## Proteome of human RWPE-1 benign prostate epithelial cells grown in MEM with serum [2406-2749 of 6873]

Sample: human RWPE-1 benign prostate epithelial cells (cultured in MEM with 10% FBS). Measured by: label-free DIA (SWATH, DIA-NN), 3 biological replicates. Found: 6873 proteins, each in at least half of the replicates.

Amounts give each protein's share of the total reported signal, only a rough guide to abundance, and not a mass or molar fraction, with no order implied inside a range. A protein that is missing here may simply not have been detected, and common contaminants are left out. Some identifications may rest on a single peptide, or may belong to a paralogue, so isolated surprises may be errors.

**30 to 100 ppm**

| gene | accession | protein name |
| --- | --- | --- |
| AAK1 | Q2M2I8 | AP2-associated protein kinase 1 |
| AASDHPPT | Q9NRN7 | L-aminoadipate-semialdehyde dehydrogenase-phosphopantetheinyl transferase |
| ABCB10 | Q9NRK6 | ATP-binding cassette sub-family B member 10, mitochondrial |
| ABCF2 | Q9UG63 | ATP-binding cassette sub-family F member 2 |
| ABLIM1 | O14639 | Actin-binding LIM protein 1 |
| ACACA | Q13085 | Acetyl-CoA carboxylase 1 |
| ACSS1 | Q9NUB1 | Acetyl-coenzyme A synthetase 2-like, mitochondrial |
| ACYP1 | P07311 | Acylphosphatase-1 |
| ACYP2 | P14621 | Acylphosphatase-2 |
| ADAM10 | O14672 | Disintegrin and metalloproteinase domain-containing protein 10 |
| AGK | Q53H12 | Acylglycerol kinase, mitochondrial |
| AGPAT3 | Q9NRZ7 | 1-acyl-sn-glycerol-3-phosphate acyltransferase gamma |
| AHCYL1 | O43865 | S-adenosylhomocysteine hydrolase-like protein 1 |
| AIFM2 | Q9BRQ8 | Ferroptosis suppressor protein 1 |
| AKAP8L | Q9ULX6 | A-kinase anchor protein 8-like |
| ALCAM | Q13740 | CD166 antigen |
| ANKRD13A | Q8IZ07 | Ankyrin repeat domain-containing protein 13A |
| ANKRD28 | O15084 | Serine/threonine-protein phosphatase 6 regulatory ankyrin repeat subunit A |
| AP3S1 | Q92572 | AP-3 complex subunit sigma-1 |
| APP | P05067 | Amyloid-beta precursor protein |
| ARFGEF2 | Q9Y6D5 | Brefeldin A-inhibited guanine nucleotide-exchange protein 2 |
| ARGLU1 | Q9NWB6 | Arginine and glutamate-rich protein 1 |
| ARHGEF7 | Q14155 | Rho guanine nucleotide exchange factor 7 |
| ARMC1 | Q9NVT9 | Armadillo repeat-containing protein 1 |
| ASF1A | Q9Y294 | Histone chaperone ASF1A |
| ATL2 | Q8NHH9 | Atlastin-2 |
| ATP13A1 | Q9HD20 | Endoplasmic reticulum transmembrane helix translocase |
| ATP2B1 | P20020 | Plasma membrane calcium-transporting ATPase 1 |
| ATP6V0A1 | Q93050 | V-type proton ATPase 116 kDa subunit a 1 |
| ATP6V1G1 | O75348 | V-type proton ATPase subunit G 1 |
| B4GALT1 | P15291 | Beta-1,4-galactosyltransferase 1 |
| BAZ1B | Q9UIG0 | Tyrosine-protein kinase BAZ1B |
| BCL2L11 | O43521 | Bcl-2-like protein 11 |
| BCS1L | Q9Y276 | Mitochondrial chaperone BCS1 |
| BOP1 | Q14137 | Ribosome biogenesis protein BOP1 |
| CBARP | Q8N350 | Voltage-dependent calcium channel beta subunit-associated regulatory protein |
| CC2D1A | Q6P1N0 | Coiled-coil and C2 domain-containing protein 1A |
| CCDC22 | O60826 | Coiled-coil domain-containing protein 22 |
| CCNK | O75909 | Cyclin-K |
| CCS | O14618 | Copper chaperone for superoxide dismutase |
| CDH2 | P19022 | Cadherin-2 |
| CDH3 | P22223 | Cadherin-3 |
| CDKN2AIP | Q9NXV6 | CDKN2A-interacting protein |
| CLDN3 | O15551 | Claudin-3 |
| CLIP1 | P30622 | CAP-Gly domain-containing linker protein 1 |
| COIL | P38432 | Coilin |
| COPS3 | Q9UNS2 | COP9 signalosome complex subunit 3 |
| CPSF1 | Q10570 | Cleavage and polyadenylation specificity factor subunit 1 |
| CPSF2 | Q9P2I0 | Cleavage and polyadenylation specificity factor subunit 2 |
| CPVL | Q9H3G5 | Probable serine carboxypeptidase CPVL |
| CSNK1D | P48730 | Casein kinase I isoform delta |
| CTSA | P10619 | Lysosomal protective protein |
| CUL5 | Q93034 | Cullin-5 |
| CWC25 | Q9NXE8 | Pre-mRNA-splicing factor CWC25 homolog |
| CYB5A | P00167 | Cytochrome b5 |
| DAP3 | P51398 | Small ribosomal subunit protein mS29 |
| DCAF7 | P61962 | DDB1- and CUL4-associated factor 7 |
| DCK | P27707 | Deoxycytidine kinase |
| DCTPP1 | Q9H773 | dCTP pyrophosphatase 1 |
| DCUN1D1 | Q96GG9 | DCN1-like protein 1 |
| DDAH1 | O94760 | N(G),N(G)-dimethylarginine dimethylaminohydrolase 1 |
| DDX52 | Q9Y2R4 | Probable ATP-dependent RNA helicase DDX52 |
| DIDO1 | Q9BTC0 | Death-inducer obliterator 1 |
| DLG1 | Q12959 | Disks large homolog 1 |
| DNAJB4 | Q9UDY4 | DnaJ homolog subfamily B member 4 |
| DNMT1 | P26358 | DNA (cytosine-5)-methyltransferase 1 |
| DNTTIP2 | Q5QJE6 | Deoxynucleotidyltransferase terminal-interacting protein 2 |
| DPP7 | Q9UHL4 | Dipeptidyl peptidase 2 |
| DTNBP1 | Q96EV8 | Dysbindin |
| DUSP23 | Q9BVJ7 | Dual specificity protein phosphatase 23 |
| DYNC1LI1 | Q9Y6G9 | Cytoplasmic dynein 1 light intermediate chain 1 |
| EARS2 | Q5JPH6 | Nondiscriminating glutamyl-tRNA synthetase EARS2, mitochondrial |
| EBAG9 | O00559 | Receptor-binding cancer antigen expressed on SiSo cells |
| EEF2K | O00418 | Eukaryotic elongation factor 2 kinase |
| EIF2AK2 | P19525 | Interferon-induced, double-stranded RNA-activated protein kinase |
| ELP3 | Q9H9T3 | Elongator complex protein 3 |
| EPS15 | P42566 | Epidermal growth factor receptor substrate 15 |
| ERBIN | Q96RT1 | Erbin |
| ERGIC2 | Q96RQ1 | Endoplasmic reticulum-Golgi intermediate compartment protein 2 |
| ERGIC3 | Q9Y282 | Endoplasmic reticulum-Golgi intermediate compartment protein 3 |
| ESRP2 | Q9H6T0 | Epithelial splicing regulatory protein 2 |
| ESYT2 | A0FGR8 | Extended synaptotagmin-2 |
| ETFDH | Q16134 | Electron transfer flavoprotein-ubiquinone oxidoreductase, mitochondrial |
| EXOC4 | Q96A65 | Exocyst complex component 4 |
| EXOC6B | Q9Y2D4 | Exocyst complex component 6B |
| FAM171A2 | A8MVW0 | Protein FAM171A2 |
| FAM98A | Q8NCA5 | Protein FAM98A |
| FASTKD5 | Q7L8L6 | FAST kinase domain-containing protein 5, mitochondrial |
| FBXO2 | Q9UK22 | F-box only protein 2 |
| FHIP2A | Q5W0V3 | FHF complex subunit HOOK interacting protein 2A |
| FMR1 | Q06787 | Fragile X messenger ribonucleoprotein 1 |
| FRG1 | Q14331 | Protein FRG1 |
| GABPA | Q06546 | GA-binding protein alpha chain |
| GALK2 | Q01415 | N-acetylgalactosamine kinase |
| GALNT3 | Q14435 | Polypeptide N-acetylgalactosaminyltransferase 3 |
| GCC2 | Q8IWJ2 | GRIP and coiled-coil domain-containing protein 2 |
| GFM2 | Q969S9 | Ribosome-releasing factor 2, mitochondrial |
| GHDC | Q8N2G8 | GH3 domain-containing protein |
| GLTP | Q9NZD2 | Glycolipid transfer protein |
| GMPPB | Q9Y5P6 | Mannose-1-phosphate guanylyltransferase catalytic subunit beta |
| GNL2 | Q13823 | Nucleolar GTP-binding protein 2 |
| GNPAT | O15228 | Dihydroxyacetone phosphate acyltransferase |
| GOSR1 | O95249 | Golgi SNAP receptor complex member 1 |
| GPKOW | Q92917 | G-patch domain and KOW motifs-containing protein |
| GSDMD | P57764 | Gasdermin-D |
| GSDME | O60443 | Gasdermin-E |
| GSK3B | P49841 | Glycogen synthase kinase-3 beta |
| GSPT2 | Q8IYD1 | Eukaryotic peptide chain release factor GTP-binding subunit ERF3B |
| GSTZ1 | O43708 | Maleylacetoacetate isomerase |
| GTF3C1 | Q12789 | General transcription factor 3C polypeptide 1 |
| GTF3C3 | Q9Y5Q9 | General transcription factor 3C polypeptide 3 |
| H1-1 | Q02539 | Histone H1.1 |
| HECTD1 | Q9ULT8 | E3 ubiquitin-protein ligase HECTD1 |
| HIGD1A | Q9Y241 | HIG1 domain family member 1A, mitochondrial |
| HK2 | P52789 | Hexokinase-2 |
| HMCES | Q96FZ2 | Abasic site processing protein HMCES |
| HMGCS1 | Q01581 | Hydroxymethylglutaryl-CoA synthase, cytoplasmic |
| HNRNPLL | Q8WVV9 | Heterogeneous nuclear ribonucleoprotein L-like |
| HRAS | P01112 | GTPase HRas |
| HSP90AB4P | Q58FF6 | Putative heat shock protein HSP 90-beta 4 |
| HTATSF1 | O43719 | 17S U2 SnRNP complex component HTATSF1 |
| IFI35 | P80217 | Interferon-induced 35 kDa protein |
| IGBP1 | P78318 | Immunoglobulin-binding protein 1 |
| IMP3 | Q9NV31 | U3 small nucleolar ribonucleoprotein protein IMP3 |
| IMUP | Q9GZP8 | Immortalization up-regulated protein |
| INTS11 | Q5TA45 | Integrator complex subunit 11 |
| ISOC1 | Q96CN7 | Isochorismatase domain-containing protein 1 |
| KDM1A | O60341 | Lysine-specific histone demethylase 1A |
| KIF2A | O00139 | Kinesin-like protein KIF2A |
| LAMTOR1 | Q6IAA8 | Ragulator complex protein LAMTOR1 |
| LAMTOR4 | Q0VGL1 | Ragulator complex protein LAMTOR4 |
| LAMTOR5 | O43504 | Ragulator complex protein LAMTOR5 |
| LAS1L | Q9Y4W2 | Ribosomal biogenesis protein LAS1L |
| LLGL2 | Q6P1M3 | LLGL scribble cell polarity complex component 2 |
| LPIN1 | Q14693 | Phosphatidate phosphatase LPIN1 |
| LRRC57 | Q8N9N7 | Leucine-rich repeat-containing protein 57 |
| LSM1 | O15116 | U6 snRNA-associated Sm-like protein LSm1 |
| LSM14A | Q8ND56 | Protein LSM14 homolog A |
| LSR | Q86X29 | Lipolysis-stimulated lipoprotein receptor |
| MAN2A1 | Q16706 | Alpha-mannosidase 2 |
| MAP2K3 | P46734 | Dual specificity mitogen-activated protein kinase kinase 3 |
| MAP2K7 | O14733 | Dual specificity mitogen-activated protein kinase kinase 7 |
| MAP3K2 | Q9Y2U5 | Mitogen-activated protein kinase kinase kinase 2 |
| MAP7 | Q14244 | Ensconsin |
| MAPKAPK2 | P49137 | MAP kinase-activated protein kinase 2 |
| MAVS | Q7Z434 | Mitochondrial antiviral-signaling protein |
| MBD2 | Q9UBB5 | Methyl-CpG-binding domain protein 2 |
| MEPCE | Q7L2J0 | 7SK snRNA methylphosphate capping enzyme |
| MET | P08581 | Hepatocyte growth factor receptor |
| METAP2 | P50579 | Methionine aminopeptidase 2 |
| METTL1 | Q9UBP6 | tRNA (guanine-N(7)-)-methyltransferase |
| MFF | Q9GZY8 | Mitochondrial fission factor |
| MFN2 | O95140 | Mitofusin-2 |
| MICU1 | Q9BPX6 | Calcium uptake protein 1, mitochondrial |
| MIEN1 | Q9BRT3 | Migration and invasion enhancer 1 |
| MISP | Q8IVT2 | Mitotic interactor and substrate of PLK1 |
| MLKL | Q8NB16 | Mixed lineage kinase domain-like protein |
| MOB2 | Q70IA6 | MOB kinase activator 2 |
| MPHOSPH6 | Q99547 | M-phase phosphoprotein 6 |
| MPST | P25325 | 3-mercaptopyruvate sulfurtransferase |
| MRPL10 | Q7Z7H8 | Large ribosomal subunit protein uL10m |
| MRPL12 | P52815 | Large ribosomal subunit protein bL12m |
| MRPL13 | Q9BYD1 | Large ribosomal subunit protein uL13m |
| MRPL15 | Q9P015 | Large ribosomal subunit protein uL15m |
| MRPL16 | Q9NX20 | Large ribosomal subunit protein uL16m |
| MRPL39 | Q9NYK5 | Large ribosomal subunit protein mL39 |
| MRPL47 | Q9HD33 | Large ribosomal subunit protein uL29m |
| MRPS18A | Q9NVS2 | Large ribosomal subunit protein mL66 |
| MRPS31 | Q92665 | Small ribosomal subunit protein mS31 |
| MRPS7 | Q9Y2R9 | Small ribosomal subunit protein uS7m |
| MRPS9 | P82933 | Small ribosomal subunit protein uS9m |
| MSRB2 | Q9Y3D2 | Methionine-R-sulfoxide reductase B2, mitochondrial |
| MT-ND1 | P03886 | NADH-ubiquinone oxidoreductase chain 1 |
| MTOR | P42345 | Serine/threonine-protein kinase mTOR |
| MTX1 | Q13505 | Metaxin-1 |
| MVK | Q03426 | Mevalonate kinase |
| MYO18A | Q92614 | Unconventional myosin-XVIIIa |
| MYO1D | O94832 | Unconventional myosin-Id |
| NAE1 | Q13564 | NEDD8-activating enzyme E1 regulatory subunit |
| NAPG | Q99747 | Gamma-soluble NSF attachment protein |
| NCOA5 | Q9HCD5 | Nuclear receptor coactivator 5 |
| NDUFA11 | Q86Y39 | NADH dehydrogenase [ubiquinone] 1 alpha subcomplex subunit 11 |
| NDUFB3 | O43676 | NADH dehydrogenase [ubiquinone] 1 beta subcomplex subunit 3 |
| NFYC | Q13952 | Nuclear transcription factor Y subunit gamma |
| NIBAN1 | Q9BZQ8 | Protein Niban 1 |
| NIFK | Q9BYG3 | MKI67 FHA domain-interacting nucleolar phosphoprotein |
| NOB1 | Q9ULX3 | RNA-binding protein NOB1 |
| NOL10 | Q9BSC4 | Nucleolar protein 10 |
| NOL7 | Q9UMY1 | U3 small nucleolar RNA-associated protein NOL7 |
| NOP53 | Q9NZM5 | Ribosome biogenesis protein NOP53 |
| NT5C | Q8TCD5 | 5'(3')-deoxyribonucleotidase, cytosolic type |
| NUCB2 | P80303 | Nucleobindin-2 |
| NUDT9 | Q9BW91 | ADP-ribose pyrophosphatase, mitochondrial |
| NUP214 | P35658 | Nuclear pore complex protein Nup214 |
| NUP50 | Q9UKX7 | Nuclear pore complex protein Nup50 |
| OGT | O15294 | UDP-N-acetylglucosamine--peptide N-acetylglucosaminyltransferase 110 kDa subunit |
| OPTN | Q96CV9 | Optineurin |
| ORMDL2 | Q53FV1 | ORM1-like protein 2 |
| OSBPL2 | Q9H1P3 | Oxysterol-binding protein-related protein 2 |
| OSBPL9 | Q96SU4 | Oxysterol-binding protein-related protein 9 |
| OSGEP | Q9NPF4 | tRNA N6-adenosine threonylcarbamoyltransferase |
| OXA1L | Q15070 | Mitochondrial inner membrane protein OXA1L |
| P4HA1 | P13674 | Prolyl 4-hydroxylase subunit alpha-1 |
| P4HA2 | O15460 | Prolyl 4-hydroxylase subunit alpha-2 |
| PAF1 | Q8N7H5 | RNA polymerase II-associated factor 1 homolog |
| PAK1IP1 | Q9NWT1 | p21-activated protein kinase-interacting protein 1 |
| PCCB | P05166 | Propionyl-CoA carboxylase beta chain, mitochondrial |
| PDCL3 | Q9H2J4 | Phosducin-like protein 3 |
| PDK3 | Q15120 | [Pyruvate dehydrogenase (acetyl-transferring)] kinase isozyme 3, mitochondrial |
| PDLIM7 | Q9NR12 | PDZ and LIM domain protein 7 |
| PDPR | Q8NCN5 | Pyruvate dehydrogenase phosphatase regulatory subunit, mitochondrial |
| PDXDC1 | Q6P996 | Pyridoxal-dependent decarboxylase domain-containing protein 1 |
| PEX16 | Q9Y5Y5 | Peroxisomal membrane protein PEX16 |
| PFKFB2 | O60825 | 6-phosphofructo-2-kinase/fructose-2,6-bisphosphatase 2 |
| PIGT | Q969N2 | GPI-anchor transamidase component PIGT |
| PITPNA | Q00169 | Phosphatidylinositol transfer protein alpha isoform |
| PLXNB2 | O15031 | Plexin-B2 |
| POFUT2 | Q9Y2G5 | GDP-fucose protein O-fucosyltransferase 2 |
| POLR1E | Q9GZS1 | DNA-directed RNA polymerase I subunit RPA49 |
| POLR1G | O15446 | DNA-directed RNA polymerase I subunit RPA34 |
| PPP1R10 | Q96QC0 | Serine/threonine-protein phosphatase 1 regulatory subunit 10 |
| PPP1R14B | Q96C90 | Protein phosphatase 1 regulatory subunit 14B |
| PPP2R5D | Q14738 | Serine/threonine-protein phosphatase 2A 56 kDa regulatory subunit delta isoform |
| PPP2R5E | Q16537 | Serine/threonine-protein phosphatase 2A 56 kDa regulatory subunit epsilon isoform |
| PRIM1 | P49642 | DNA primase small subunit |
| PRKAA1 | Q13131 | 5'-AMP-activated protein kinase catalytic subunit alpha-1 |
| PRKAG1 | P54619 | 5'-AMP-activated protein kinase subunit gamma-1 |
| PRKRA | O75569 | Interferon-inducible double-stranded RNA-dependent protein kinase activator A |
| PRP4K | Q13523 | Serine/threonine-protein kinase PRP4 homolog |
| PRPF38B | Q5VTL8 | Pre-mRNA-splicing factor 38B |
| PRRC2C | Q9Y520 | Protein PRRC2C |
| PRXL2A | Q9BRX8 | Peroxiredoxin-like 2A |
| PTGR2 | Q8N8N7 | Prostaglandin reductase 2 |
| PTK2 | Q05397 | Focal adhesion kinase 1 |
| PTPN2 | P17706 | Tyrosine-protein phosphatase non-receptor type 2 |
| PUM1 | Q14671 | Pumilio homolog 1 |
| PUS1 | Q9Y606 | Pseudouridylate synthase 1 homolog |
| PYCR3 | Q53H96 | Pyrroline-5-carboxylate reductase 3 |
| PYM1 | Q9BRP8 | Partner of Y14 and mago |
| QDPR | P09417 | Dihydropteridine reductase |
| QSOX2 | Q6ZRP7 | Sulfhydryl oxidase 2 |
| RAB22A | Q9UL26 | Ras-related protein Rab-22A |
| RABAC1 | Q9UI14 | Prenylated Rab acceptor protein 1 |
| RABL6 | Q3YEC7 | Rab-like protein 6 |
| RAE1 | P78406 | mRNA export factor RAE1 |
| RAVER1 | Q8IY67 | Ribonucleoprotein PTB-binding 1 |
| RBM15 | Q96T37 | RNA-binding protein 15 |
| RBM22 | Q9NW64 | Pre-mRNA-splicing factor RBM22 |
| RBM28 | Q9NW13 | RNA-binding protein 28 |
| RBX1 | P62877 | E3 ubiquitin-protein ligase RBX1 |
| RCL1 | Q9Y2P8 | RNA 3'-terminal phosphate cyclase-like protein |
| RCOR1 | Q9UKL0 | REST corepressor 1 |
| RDH14 | Q9HBH5 | Retinol dehydrogenase 14 |
| REEP3 | Q6NUK4 | Receptor expression-enhancing protein 3 |
| REXO4 | Q9GZR2 | RNA exonuclease 4 |
| RHOT1 | Q8IXI2 | Mitochondrial Rho GTPase 1 |
| RNF167 | Q9H6Y7 | E3 ubiquitin-protein ligase RNF167 |
| RPP14 | O95059 | Ribonuclease P protein subunit p14 |
| RRP7A | Q9Y3A4 | Ribosomal RNA-processing protein 7 homolog A |
| RTCA | O00442 | RNA 3'-terminal phosphate cyclase |
| RUFY1 | Q96T51 | RUN and FYVE domain-containing protein 1 |
| RWDD4 | Q6NW29 | RWD domain-containing protein 4 |
| SACM1L | Q9NTJ5 | Phosphatidylinositol-3-phosphatase SAC1 |
| SAMD9 | Q5K651 | Sterile alpha motif domain-containing protein 9 |
| SART1 | O43290 | U4/U6.U5 tri-snRNP-associated protein 1 |
| SCAF8 | Q9UPN6 | SR-related and CTD-associated factor 8 |
| SCAMP4 | Q969E2 | Secretory carrier-associated membrane protein 4 |
| SCFD1 | Q8WVM8 | Sec1 family domain-containing protein 1 |
| SEC24A | O95486 | Protein transport protein Sec24A |
| SEC24B | O95487 | Protein transport protein Sec24B |
| SEC62 | Q99442 | Translocation protein SEC62 |
| SELENOF | O60613 | Selenoprotein F |
| SEPHS2 | Q99611 | Selenide, water dikinase 2 |
| SLC12A4 | Q9UP95 | Solute carrier family 12 member 4 |
| SLC1A4 | P43007 | Neutral amino acid transporter A |
| SLC35F6 | Q8N357 | Solute carrier family 35 member F6 |
| SLC38A1 | Q9H2H9 | Sodium-coupled neutral amino acid symporter 1 |
| SLC9A1 | P19634 | Sodium/hydrogen exchanger 1 |
| SMAD2 | Q15796 | Mothers against decapentaplegic homolog 2 |
| SMAP1 | Q8IYB5 | Stromal membrane-associated protein 1 |
| SMARCA4 | P51532 | SWI/SNF-related matrix-associated actin-dependent regulator of chromatin subfamily A member 4 |
| SMARCB1 | Q12824 | SWI/SNF-related matrix-associated actin-dependent regulator of chromatin subfamily B member 1 |
| SMARCD2 | Q92925 | SWI/SNF-related matrix-associated actin-dependent regulator of chromatin subfamily D member 2 |
| SMC2 | O95347 | Structural maintenance of chromosomes protein 2 |
| SNX1 | Q13596 | Sorting nexin-1 |
| SP100 | P23497 | Nuclear autoantigen Sp-100 |
| SPR | P35270 | Sepiapterin reductase |
| SRPRB | Q9Y5M8 | Signal recognition particle receptor subunit beta |
| SRRM1 | Q8IYB3 | Serine/arginine repetitive matrix protein 1 |
| SSR3 | Q9UNL2 | Translocon-associated protein subunit gamma |
| STAM | Q92783 | Signal transducing adapter molecule 1 |
| STAP2 | Q9UGK3 | Signal-transducing adaptor protein 2 |
| STARD9 | Q9P2P6 | StAR-related lipid transfer protein 9 |
| STK38 | Q15208 | Serine/threonine-protein kinase 38 |
| STX17 | P56962 | Syntaxin-17 |
| STX4 | Q12846 | Syntaxin-4 |
| STX5 | Q13190 | Syntaxin-5 |
| SUPT4H1 | P63272 | Transcription elongation factor SPT4 |
| TBCK | Q8TEA7 | TBC domain-containing protein kinase-like protein |
| TBL3 | Q12788 | Transducin beta-like protein 3 |
| TEAD1 | P28347 | Transcriptional enhancer factor TEF-1 |
| TFIP11 | Q9UBB9 | Tuftelin-interacting protein 11 |
| THOC1 | Q96FV9 | THO complex subunit 1 |
| TIMM22 | Q9Y584 | Mitochondrial import inner membrane translocase subunit Tim22 |
| TIMM23 | O14925 | Mitochondrial import inner membrane translocase subunit Tim23 |
| TMED1 | Q13445 | Transmembrane emp24 domain-containing protein 1 |
| TMEM41B | Q5BJD5 | Transmembrane protein 41B |
| TMEM59 | Q9BXS4 | Transmembrane protein 59 |
| TMT1A | Q9H8H3 | Thiol S-methyltransferase TMT1A |
| TOMM22 | Q9NS69 | Mitochondrial import receptor subunit TOM22 homolog |
| TPM2 | P07951 | Tropomyosin beta chain |
| TPRKB | Q9Y3C4 | EKC/KEOPS complex subunit TPRKB |
| TPX2 | Q9ULW0 | Targeting protein for Xklp2 |
| TRAPPC5 | Q8IUR0 | Trafficking protein particle complex subunit 5 |
| TRIM21 | P19474 | E3 ubiquitin-protein ligase TRIM21 |
| TRIP10 | Q15642 | Cdc42-interacting protein 4 |
| TRIR | Q9BQ61 | Telomerase RNA component interacting RNase |
| TRMT112 | Q9UI30 | Multifunctional methyltransferase subunit TRM112-like protein |
| TRNT1 | Q96Q11 | CCA tRNA nucleotidyltransferase 1, mitochondrial |
| TSR1 | Q2NL82 | Pre-rRNA-processing protein TSR1 homolog |
| TSTD1 | Q8NFU3 | Thiosulfate:glutathione sulfurtransferase |
| TWF2 | Q6IBS0 | Twinfilin-2 |
| TXLNA | P40222 | Alpha-taxilin |
| UBA5 | Q9GZZ9 | Ubiquitin-like modifier-activating enzyme 5 |
| UBE2A | P49459 | Ubiquitin-conjugating enzyme E2 A |
| UBE2E2 | Q96LR5 | Ubiquitin-conjugating enzyme E2 E2 |
| UBE2L6 | O14933 | Ubiquitin/ISG15-conjugating enzyme E2 L6 |
| UBE2R2 | Q712K3 | Ubiquitin-conjugating enzyme E2 R2 |
| UGT1A6 | P19224 | UDP-glucuronosyltransferase 1A6 |
| UPF2 | Q9HAU5 | Regulator of nonsense transcripts 2 |
| USP10 | Q14694 | Ubiquitin carboxyl-terminal hydrolase 10 |
| USP15 | Q9Y4E8 | Ubiquitin carboxyl-terminal hydrolase 15 |
| USP8 | P40818 | Ubiquitin carboxyl-terminal hydrolase 8 |
| UTP20 | O75691 | Small subunit processome component 20 homolog |
| VAMP7 | P51809 | Vesicle-associated membrane protein 7 |
| VPS45 | Q9NRW7 | Vacuolar protein sorting-associated protein 45 |
| WASH3P/WASH2P | C4AMC7 | Putative WAS protein family homolog 3 |
| WASHC5 | Q12768 | WASH complex subunit 5 |
| WDR36 | Q8NI36 | WD repeat-containing protein 36 |
| WDR43 | Q15061 | WD repeat-containing protein 43 |
| WDR5 | P61964 | WD repeat-containing protein 5 |
| WDR82 | Q6UXN9 | WD repeat-containing protein 82 |
| ZNF622 | Q969S3 | Cytoplasmic 60S subunit biogenesis factor ZNF622 |
| ZNF638 | Q14966 | Zinc finger protein 638 |